Chrd, Chordin, Rattus norvegicus

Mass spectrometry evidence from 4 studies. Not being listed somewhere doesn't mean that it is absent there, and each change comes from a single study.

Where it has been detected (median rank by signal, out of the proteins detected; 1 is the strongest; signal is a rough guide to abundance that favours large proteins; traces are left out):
- neurointermediate lobe of pituitary; rank 3600 of 7300 (2 studies, 3400 to 3800)

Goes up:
- 1 day of differentiation vs undifferentiated myoblasts [membrane-enriched fraction of rat L6 myoblast cell line differentiated into myotubes]: 1.5× (n=3)
- 3 days of differentiation vs undifferentiated myoblasts [membrane-enriched fraction of rat L6 myoblast cell line differentiated into myotubes]: 1.4× (n=3)

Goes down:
- thapsigargin 200 nM (16 h) vs untreated [rat INS-1E insulinoma cells]: 1.5× (n=2)
- thapsigargin 200 nM (24 h) vs untreated [rat INS-1E insulinoma cells]: 1.7× (n=2)